ILL2 – IAA-amino acid hydrolase ILR1-like 2, Arabidopsis thaliana

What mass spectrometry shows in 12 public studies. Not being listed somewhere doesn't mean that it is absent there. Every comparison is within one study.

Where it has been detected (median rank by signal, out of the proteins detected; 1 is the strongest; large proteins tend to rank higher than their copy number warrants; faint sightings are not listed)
root  no. 2100 of 6600 (5 studies, 1200 to 2800)
leaf  no. 2000 of 3700 (1 study)
cell suspension culture  no. 2900 of 4800 (1 study)
whole plant  no. 3900 of 8500 (2 studies, 3800 to 4000)
shoot  no. 3400 of 6100 (2 studies, 3000 to 3800)
seedling  no. 4000 of 6100 (3 studies, 2600 to 4400)

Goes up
nitrogen starvation vs control with nitrogen [Arabidopsis thaliana Col-0 plants]: 2.7x (n=4)
nitrogen starvation vs control with nitrogen, in atg5 knockout [Arabidopsis thaliana plants]: 2.9x (n=4)
nitrogen starvation vs control with nitrogen, in atg7 knockout [Arabidopsis thaliana plants]: 3.5x (n=4)
nitrogen starvation vs control with nitrogen, in atg8 nine-gene mutant [Arabidopsis thaliana plants]: 2.6x (n=4)